Uncharacterized isomerase YHI9 (YHI9) in Saccharomyces cerevisiae

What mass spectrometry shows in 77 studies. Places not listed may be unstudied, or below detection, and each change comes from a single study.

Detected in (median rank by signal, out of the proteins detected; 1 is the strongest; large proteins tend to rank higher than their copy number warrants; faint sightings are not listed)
cultured cells	rank 1100 of 3100 (75 studies, middle half 750 to 1400)

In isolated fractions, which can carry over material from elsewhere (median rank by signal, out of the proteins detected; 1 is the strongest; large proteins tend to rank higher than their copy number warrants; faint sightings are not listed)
cultured cells, cytosol	rank 630 of 2600 (1 study)
cultured cells, soluble fraction	rank 760 of 2700 (1 study)

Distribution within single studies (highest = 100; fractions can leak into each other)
fractions of cultured cells: cytosol 100, 3,000 g pellet 28, 1,000 g pellet 21, 12,000 g pellet 21, down to 78,000 g pellet 3

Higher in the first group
nitrogen limitation (C/N 30) vs carbon limitation [Saccharomyces cerevisiae chemostat cultures at dilution rate 0.2 per hour]: 3.7x (n=2)
nitrogen limitation (C/N 50) vs carbon limitation [Saccharomyces cerevisiae chemostat cultures at dilution rate 0.2 per hour]: 5.2x (n=2)
nitrogen limitation (C/N 115) vs carbon limitation [Saccharomyces cerevisiae chemostat cultures at dilution rate 0.2 per hour]: 8.1x (n=2)
replicatively aged vs young cells, both in normal 2% dextrose [whole-cell extracts of Saccharomyces cerevisiae cells sorted by replicative age]: 5.6x (n=3)
ups1Δ vs wild type [Saccharomyces cerevisiae cells grown in synthetic complete glucose medium]: 2.1x (n=4)
tryptophan-lacking vs tryptophan-containing medium, both in hydroxyurea [ymr1∆ inp53∆ mutant Saccharomyces cerevisiae cells]: 3.6x (n=3)
42 °C for 60 min vs 25 °C, Hsf1-depleted Msn2/4-deleted cells [Saccharomyces cerevisiae cells]: 4.1x (n=3)
37 °C for 60 min vs 25 °C, Hsf1-depleted Msn2/4-deleted cells [Saccharomyces cerevisiae cells]: 2.4x (n=3)
Hsf1 depletion with Msn2/Msn4 deletion vs wild type, at 37 °C for 60 min [Saccharomyces cerevisiae cells]: 2.5x (n=3)
Hsf1 depletion with Msn2/Msn4 deletion vs control strain, at 37 °C for 30 min [Saccharomyces cerevisiae anchor-away strain cells]: 1.9x (n=3)
pho81 deletion vs wild type, both under phosphate starvation [Saccharomyces cerevisiae W303-derived yeast cells]: 2x (n=3)
atg13 pho81 double deletion vs wild type, both under phosphate starvation [Saccharomyces cerevisiae W303-derived yeast cells]: 1.9x (n=3)
desiccated and rehydrated soluble fraction vs total lysate [clarified lysate of Saccharomyces cerevisiae BY4742 cells from log-phase culture]: 1.9x (n=3)
prior heat shock vs no heat shock, 1 h glucose starvation [haploid Saccharomyces cerevisiae cells grown in SCD medium]: 1.9x (n=4)

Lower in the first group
NatA knockout vs wild type, both grown on glycerol [BY4741 yeast cells]: 1.5x (n=3)
spe1 deletion vs wild type, both under 6 h nitrogen starvation [Saccharomyces cerevisiae BY4741 yeast cells]: 2x (n=4)
tif51A-3 eIF5A mutant vs wild-type, both at 25°C [Saccharomyces cerevisiae BY4741 cells grown in YPD]: 1.7x (n=3)
atg13 deletion vs wild type, both under nitrogen starvation [Saccharomyces cerevisiae W303-derived yeast cells]: 2.4x (n=3)
atg13 pho81 double deletion vs wild type, both under nitrogen starvation [Saccharomyces cerevisiae W303-derived yeast cells]: 2.5x (n=3)